Spelt (Triticum spelta) flour albumin/globulin proteome: grain from two growing locations compared

Full-kernel flour from spelt varieties grown at two field locations (SEL and OLI) was extracted for the water- and salt-soluble albumin/globulin fraction. This fraction holds the amylase/trypsin inhibitors (ATIs), which are implicated in wheat sensitivity. Proteins were digested and measured by data-independent LC-MS, and label-free amounts were compared between the two sites.

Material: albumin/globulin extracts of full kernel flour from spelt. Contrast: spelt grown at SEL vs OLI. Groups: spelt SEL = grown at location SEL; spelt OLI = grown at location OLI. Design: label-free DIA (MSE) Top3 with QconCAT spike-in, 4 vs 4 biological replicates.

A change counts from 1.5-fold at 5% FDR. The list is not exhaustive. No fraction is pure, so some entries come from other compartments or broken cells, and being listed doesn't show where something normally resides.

Of 548 proteins tested, 1 was higher and 1 lower in “spelt SEL” than in “spelt OLI”.

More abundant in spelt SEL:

| Gene name | Protein name | Factor | q |
| --- | --- | --- | --- |
| m-1 | M-1 | 2.8x | 0.01 |

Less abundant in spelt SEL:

| Gene name | Protein | Factor | q |
| --- | --- | --- | --- |
| LOC542908 | Uncharacterized protein | 2.9x | 0.04 |

Of 548 proteins tested, two differ between the sites, one higher and one lower at SEL, so the soluble grain proteome of spelt appears largely stable across these two environments. The shift is also seen in common wheat grown at SEL, another hexaploid wheat.